Cupriavidus necator H16_B1585 – YciI family protein

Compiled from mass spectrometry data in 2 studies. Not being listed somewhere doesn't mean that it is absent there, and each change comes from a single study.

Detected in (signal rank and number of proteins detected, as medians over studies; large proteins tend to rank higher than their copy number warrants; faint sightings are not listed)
  cultured cells | no. 930 of 4100 (1 study)

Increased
  Cupriavidus necator H16 strain 2071 autotrophic cultures; 5% CO2 vs 0.05% CO2: quantified only in 2071 5% CO2 (n=3)

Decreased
  Cupriavidus necator H16 cells from substrate-limited chemostats; dilution rate 0.25 per h vs 0.05 per h, both fructose-limited: 2.4x (n=4)
  Cupriavidus necator H16 cells from substrate-limited chemostats; dilution rate 0.25 per h vs 0.05 per h, both formate-limited: 3x (n=4)